Title: RHTO_03637 40S ribosomal protein s9, Rhodotorula toruloides

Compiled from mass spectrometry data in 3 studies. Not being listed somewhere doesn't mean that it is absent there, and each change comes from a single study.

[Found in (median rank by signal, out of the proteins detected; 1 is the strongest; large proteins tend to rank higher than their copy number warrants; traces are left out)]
• cultured cells | rank 140 of 2800 (3 studies, 70 to 250)

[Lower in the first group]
• adapted strain with 20 mmol/L H2O2 (171 h) vs parental strain without H2O2 (168 h), both in late stationary phase [Rhodotorula toruloides cells grown on xylose in batch bioreactors]: 1.6x (n=3)
• xylose vs glucose as carbon source, exponential phase [Rhodotorula toruloides CCT 7815 cells grown in batch bioreactors in chemically defined mineral medium]: 2.8x (n=2)